# Staphylococcus aureus SAUSA300_0538, Uncharacterized epimerase/dehydratase SAUSA300_0538 [Q2FJ87]

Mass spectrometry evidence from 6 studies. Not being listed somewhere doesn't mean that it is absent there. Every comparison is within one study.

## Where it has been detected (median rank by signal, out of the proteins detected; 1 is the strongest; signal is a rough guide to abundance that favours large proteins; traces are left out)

cultured cells — rank 380 of 1400 (6 studies, 250 to 610)

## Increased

growth in milk vs growth on BHI [Staphylococcus aureus JE2 (MRSA) cultures grown on agar]: 1.7× (n=5)
growth in milk vs growth on bovine serum [Staphylococcus aureus JE2 (MRSA) cultures grown on agar]: 2.4× (n=5)

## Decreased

500 µM 2,2-dipyridyl (6 h) vs untreated [Staphylococcus aureus USA300 LAC wild-type cells grown in TSB]: 1.6× (n=3)
6 µM L15 (5 h) vs DMSO [Staphylococcus aureus USA300 Lac (JE2) cells]: 2× (n=4)
6 h vs 3 h of growth [secreted proteins from Staphylococcus aureus USA300 LAC cultures grown in TSB]: quantified only in 3 h (n=4)